## HexCer with a 18:1 acyl chain

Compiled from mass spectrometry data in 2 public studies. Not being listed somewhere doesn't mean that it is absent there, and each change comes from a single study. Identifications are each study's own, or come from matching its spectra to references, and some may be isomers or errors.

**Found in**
* cerebral cortex (Mus musculus): 1 study
* entorhinal cortex (Mus musculus): 1 study
* primary visual cortex (Mus musculus): 1 study

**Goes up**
* cerebral cortex of male C57BL/6J mice | aged (112 weeks) vs young (8 weeks) | 2.1-fold (n=5)